BT_3147 (Fimbrillin family protein), Bacteroides thetaiotaomicron

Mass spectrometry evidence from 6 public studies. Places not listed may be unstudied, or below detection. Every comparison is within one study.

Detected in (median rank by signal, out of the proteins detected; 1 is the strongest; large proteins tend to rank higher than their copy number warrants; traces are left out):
• cultured cells (Bacteroides thetaiotaomicron with Agathobacter rectalis): no. 220 of 2000 (1 study)
• cultured cells: no. 270 of 1900 (4 studies, 180 to 360)

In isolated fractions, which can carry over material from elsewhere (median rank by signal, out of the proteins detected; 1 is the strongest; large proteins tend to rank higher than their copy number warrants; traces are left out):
• cultured cells, outer membrane vesicles: no. 14 of 760 (1 study)
• cultured cells, membranes: no. 210 of 3200 (1 study)

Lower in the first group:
• whole cells of Bacteroides thetaiotaomicron VPI-5482 | BT1221 (G6PDH) deletion vs wild type | 2× (n=6)
• whole cells of Bacteroides thetaiotaomicron VPI-5482 | rokA (glucokinase) deletion vs wild type | 1.8× (n=5)